## afg1la (AFG1-like ATPase a), Danio rerio [ENSDARP00000128387]

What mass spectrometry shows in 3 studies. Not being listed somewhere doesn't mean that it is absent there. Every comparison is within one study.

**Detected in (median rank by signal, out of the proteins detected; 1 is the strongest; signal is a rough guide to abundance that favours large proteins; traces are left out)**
* ventricle; no. 2400 of 5000 (1 study)
* sperm; no. 2800 of 4700 (1 study)
* atrium; no. 3000 of 5300 (1 study)
* PAC2 cells; no. 3700 of 6400 (1 study)